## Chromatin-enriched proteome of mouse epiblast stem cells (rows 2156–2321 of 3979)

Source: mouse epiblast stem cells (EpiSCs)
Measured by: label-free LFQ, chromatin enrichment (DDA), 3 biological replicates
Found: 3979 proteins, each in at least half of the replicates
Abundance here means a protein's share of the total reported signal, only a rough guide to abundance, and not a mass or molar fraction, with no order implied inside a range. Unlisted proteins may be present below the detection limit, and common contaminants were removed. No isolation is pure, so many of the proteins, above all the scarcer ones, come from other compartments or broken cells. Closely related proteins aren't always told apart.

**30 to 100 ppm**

| symbol | protein id | protein name |
| --- | --- | --- |
| Aaas | P58742 | Aladin |
| Aco1 | P28271 | Cytoplasmic aconitate hydratase |
| Ahcyl1/Ahcyl2 | Q80SW1 | S-adenosylhomocysteine hydrolase-like protein 1 |
| Akr1b10 | D3Z494 | aldose reductase |
| Aldh7a1 | Q9DBF1 | Alpha-aminoadipic semialdehyde dehydrogenase |
| Anapc7 | Q9WVM3 | Anaphase-promoting complex subunit 7 |
| Arhgap5 | P97393 | Rho GTPase-activating protein 5 |
| Arid3a | Q62431 | AT-rich interactive domain-containing protein 3A |
| Arpc1b | Q9WV32 | Actin-related protein 2/3 complex subunit 1B |
| Arpc4 | P59999 | Actin-related protein 2/3 complex subunit 4 |
| Atad3a | Q925I1 | ATPase family AAA domain-containing protein 3A |
| Atp6v1b2 | P62814 | V-type proton ATPase subunit B, brain isoform |
| Atxn2 | O70305 | Ataxin-2 |
| Bclaf3 | A2AG58 | BCLAF1 and THRAP3 family member 3 |
| Brms1l | Q3U1T3 | Breast cancer metastasis-suppressor 1-like protein |
| Brpf1 | B2RRD7 | Peregrin |
| Brwd1 | Q921C3 | Bromodomain and WD repeat-containing protein 1 |
| Capn2 | O08529 | Calpain-2 catalytic subunit |
| Cdca5 | Q9CPY3 | Sororin |
| Cdk2ap1 | O35207 | Cyclin-dependent kinase 2-associated protein 1 |
| Cep55 | Q8BT07 | Centrosomal protein of 55 kDa |
| Clk3 | O35492 | Dual specificity protein kinase CLK3 |
| Cog3 | Q8CI04 | Conserved oligomeric Golgi complex subunit 3 |
| Cog5 | Q8C0L8 | Conserved oligomeric Golgi complex subunit 5 |
| Cope | O89079 | Coatomer subunit epsilon |
| Cotl1 | Q9CQI6 | Coactosin-like protein |
| Custos | Q3UY34 | Protein CUSTOS |
| Dab2 | P98078 | Disabled homolog 2 |
| Ddah2 | Q99LD8 | Putative hydrolase DDAH2 |
| Ddost | O54734 | Dolichyl-diphosphooligosaccharide--protein glycosyltransferase 48 kDa subunit |
| Dhx35 | Q8K1G9 | Probable ATP-dependent RNA helicase DHX35 |
| Ehd4 | Q9EQP2 | EH domain-containing protein 4 |
| Eif2b3 | A4FUS0 | Translation initiation factor eIF2B subunit gamma |
| Eif3j1/Eif3j2 | Q3UGC7 | Eukaryotic translation initiation factor 3 subunit J-A |
| Elf2 | Q9JHC9 | ETS-related transcription factor Elf-2 |
| Eml2 | Q7TNG5 | Echinoderm microtubule-associated protein-like 2 |
| Epm2aip1 | Q8VEH5 | EPM2A-interacting protein 1 |
| Eps15 | P42567 | Epidermal growth factor receptor substrate 15 |
| Fhod1 | Q6P9Q4 | FH1/FH2 domain-containing protein 1 |
| Fkbp8 | O35465 | Peptidyl-prolyl cis-trans isomerase FKBP8 |
| Gigyf2 | Q6Y7W8 | GRB10-interacting GYF protein 2 |
| Glipr2 | Q9CYL5 | Golgi-associated plant pathogenesis-related protein 1 |
| Golga2 | Q921M4 | Golgin subfamily A member 2 |
| Gsk3b | Q9WV60 | Glycogen synthase kinase-3 beta |
| Gsto1 | O09131 | Glutathione S-transferase omega-1 |
| Haus7 | Q8BKT8 | HAUS augmin-like complex subunit 7 |
| Hira | Q61666 | Protein HIRA |
| Ing5 | Q9D8Y8 | Inhibitor of growth protein 5 |
| Jcad | Q5DTX6 | Junctional cadherin 5-associated protein |
| Kat8 | Q9D1P2 | Histone acetyltransferase KAT8 |
| Kdm2b | Q6P1G2 | Lysine-specific demethylase 2B |
| Kin | Q8K339 | DNA/RNA-binding protein KIN17 |
| Klc2 | D3YXZ3 | Kinesin light chain |
| Klc3 | Q91W40 | Kinesin light chain 3 |
| Kmt2a | P55200 | Histone-lysine N-methyltransferase 2A |
| Kmt2b | O08550 | Histone-lysine N-methyltransferase 2B |
| Limk2 | O54785 | LIM domain kinase 2 |
| Lonp1 | Q8CGK3 | Lon protease homolog, mitochondrial |
| Lrpap1 | P55302 | Alpha-2-macroglobulin receptor-associated protein |
| Lypla1 | P97823 | Acyl-protein thioesterase 1 |
| Maged2 | Q99PB4 | Melanoma-associated antigen D1 |
| Map3k4 | O08648 | Mitogen-activated protein kinase kinase kinase 4 |
| Mark2 | Q05512 | Serine/threonine-protein kinase MARK2 |
| Mastl | Q8C0P0 | Serine/threonine-protein kinase greatwall |
| Med15 | Q924H2 | Mediator of RNA polymerase II transcription subunit 15 |
| Med18 | Q9CZ82 | Mediator of RNA polymerase II transcription subunit 18 |
| Men1 | O88559 | Menin |
| Mepce | Q8K3A9 | 7SK snRNA methylphosphate capping enzyme |
| Mms22l | B1AUR6 | Protein MMS22-like |
| Msh3 | E9QPY6 | DNA mismatch repair protein |
| Mtdh | Q80WJ7 | Protein LYRIC |
| Myo1b | P46735 | Unconventional myosin-Ib |
| Napg | Q9CWZ7 | Gamma-soluble NSF attachment protein |
| Ncaph2 | Q8BSP2 | Condensin-2 complex subunit H2 |
| Nedd8 | P29595 | Ubiquitin-like protein NEDD8 |
| Nmt1 | O70310 | Glycylpeptide N-tetradecanoyltransferase 1 |
| Nodal | P43021 | Nodal |
| Nrde2 | Q80XC6 | Nuclear exosome regulator NRDE2 |
| Oard1 | Q8R5F3 | ADP-ribose glycohydrolase OARD1 |
| Papss1 | Q60967 | Bifunctional 3'-phosphoadenosine 5'-phosphosulfate synthase 1 |
| Pcgf6 | Q99NA9 | Polycomb group RING finger protein 6 |
| Pck2 | Q8BH04 | Phosphoenolpyruvate carboxykinase [GTP], mitochondrial |
| Pcyt1a | P49586 | Choline-phosphate cytidylyltransferase A |
| Pelo | Q80X73 | Protein pelota homolog |
| Plekha5 | E9Q6H8 | Pleckstrin homology domain containing, family A member 5 |
| Plekhf2 | Q91WB4 | Pleckstrin homology domain-containing family F member 2 |
| Pnp | P23492 | Purine nucleoside phosphorylase |
| Polr2h | Q923G2 | DNA-directed RNA polymerases I, II, and III subunit RPABC3 |
| Ppp4c | P97470 | Serine/threonine-protein phosphatase 4 catalytic subunit |
| Prkcsh | O08795 | Glucosidase 2 subunit beta |
| Prmt5 | Q8CIG8 | Protein arginine N-methyltransferase 5 |
| Psma4 | Q9R1P0 | Proteasome subunit alpha type-4 |
| Psmg2 | Q9EST4 | Proteasome assembly chaperone 2 |
| Pxdn | Q3UQ28 | Peroxidasin homolog |
| Rab10 | P61027 | Ras-related protein Rab-10 |
| Rai1 | Q61818 | Retinoic acid-induced protein 1 |
| Ranbp17 | Q99NF8 | Ran-binding protein 17 |
| Rap1b | Q99JI6 | Ras-related protein Rap-1b |
| Rbl1 | Q64701 | Retinoblastoma-like protein 1 |
| Rere | Q80TZ9 | Arginine-glutamic acid dipeptide repeats protein |
| Riox1 | Q9JJF3 | Ribosomal oxygenase 1 |
| Rnaseh2a | Q9CWY8 | Ribonuclease H2 subunit A |
| Rnpep | Q8VCT3 | Aminopeptidase B |
| Rpap1 | Q80TE0 | RNA polymerase II-associated protein 1 |
| Rpl22l1 | Q9D7S7 | Ribosomal protein eL22-like 1 |
| Rpl38 | Q9JJI8 | Large ribosomal subunit protein eL38 |
| Rps15 | P62843 | Small ribosomal subunit protein uS19 |
| Rsu1 | Q01730 | Ras suppressor protein 1 |
| S100a10 | P08207 | Protein S100-A10 |
| Skic3 | F8VPK0 | Superkiller complex protein 3 |
| Smad2 | Q62432 | Mothers against decapentaplegic homolog 2 |
| Snx3 | O70492 | Sorting nexin-3 |
| Sod1 | P08228 | Superoxide dismutase [Cu-Zn] |
| Sorbs1 | Q62417 | Sorbin and SH3 domain-containing protein 1 |
| Spats2 | Q8K1N4 | Spermatogenesis-associated serine-rich protein 2 |
| Srpra | Q9DBG7 | Signal recognition particle receptor subunit alpha |
| Steep1 | Q8VDP2 | STING ER exit protein |
| Suv39h2 | Q9EQQ0 | Histone-lysine N-methyltransferase SUV39H2 |
| Svil | Q8K4L3 | Supervillin |
| Syk | P48025 | Tyrosine-protein kinase SYK |
| Taf1 | Q80UV9 | Transcription initiation factor TFIID subunit 1 |
| Taf9/Taf9b | Q8VI33 | Transcription initiation factor TFIID subunit 9 |
| Tbc1d15 | Q9CXF4 | TBC1 domain family member 15 |
| Tbrg1 | Q3UB74 | Transforming growth factor beta regulator 1 |
| Tcf7l1 | Q9Z1J1 | Transcription factor 7-like 1 |
| Tent4b | Q68ED3 | Terminal nucleotidyltransferase 4B |
| Tfrc | Q62351 | Transferrin receptor protein 1 |
| Thoc7 | Q7TMY4 | THO complex subunit 7 homolog |
| Tns3 | Q5SSZ5 | Tensin-3 |
| Top3b | Q9Z321 | DNA topoisomerase 3-beta-1 |
| Tor1aip1 | Q921T2 | Torsin-1A-interacting protein 1 |
| Tp53 | P02340 | Cellular tumor antigen p53 |
| Tpm2 | P58774 | Tropomyosin beta chain |
| Tppp3 | Q9CRB6 | Tubulin polymerization-promoting protein family member 3 |
| Trim27 | Q62158 | Zinc finger protein RFP |
| Trmt112 | Q9DCG9 | Multifunctional methyltransferase subunit TRM112-like protein |
| Tsen34 | Q8BMZ5 | tRNA-splicing endonuclease subunit Sen34 |
| Tsg101 | Q61187 | Tumor susceptibility gene 101 protein |
| Ttk | P35761 | Dual specificity protein kinase TTK |
| Ubap2 | Q91VX2 | Ubiquitin-associated protein 2 |
| Ublcp1 | Q8BGR9 | Ubiquitin-like domain-containing CTD phosphatase 1 |
| Utp14b | Q6EJB6 | U3 small nucleolar RNA-associated protein 14 homolog B |
| Vbp1 | P61759 | Prefoldin subunit 3 |
| Vta1 | Q9CR26 | Vacuolar protein sorting-associated protein VTA1 homolog |
| Wdr6 | Q99ME2 | tRNA (34-2'-O)-methyltransferase regulator WDR6 |
| Wdtc1 | Q80ZK9 | WD and tetratricopeptide repeats protein 1 |
| Xrn1 | P97789 | 5'-3' exoribonuclease 1 |
| Zfhx3 | E9QMD3 | Zinc finger homeobox protein 3 |
| Zfp384 | E9QAR6 | Zinc finger protein 384 |
| Zmat3 | O54836 | Zinc finger matrin-type protein 3 |
| Znf451 | Q8C0P7 | E3 SUMO-protein ligase ZNF451 |
| Znf655 | Q9CZP3 | Zinc finger protein 655 |
| Zranb3 | Q6NZP1 | DNA annealing helicase and endonuclease ZRANB3 |

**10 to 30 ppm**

| gene name | protein id | protein name |
| --- | --- | --- |
| Asf1a | Q9CQE6 | Histone chaperone ASF1A |
| Drg1 | P32233 | Developmentally-regulated GTP-binding protein 1 |
| Exosc8 | Q9D753 | Exosome complex component RRP43 |
| Mlf2 | Q99KX1 | Myeloid leukemia factor 2 |
| Pdlim3 | O70209 | PDZ and LIM domain protein 3 |
| Pi4ka | E9Q3L2 | Phosphatidylinositol 4-kinase alpha |
| Plekha2 | Q9ERS5 | Pleckstrin homology domain-containing family A member 2 |
| Polr3b | P59470 | DNA-directed RNA polymerase III subunit RPC2 |
| Ppm1b | P36993 | Protein phosphatase 1B |
| Qdpr | Q8BVI4 | Dihydropteridine reductase |
| Snx5 | Q9D8U8 | Sorting nexin-5 |
| Taf5 | Q8C092 | Transcription initiation factor TFIID subunit 5 |
| Usp8 | Q80U87 | Ubiquitin carboxyl-terminal hydrolase 8 |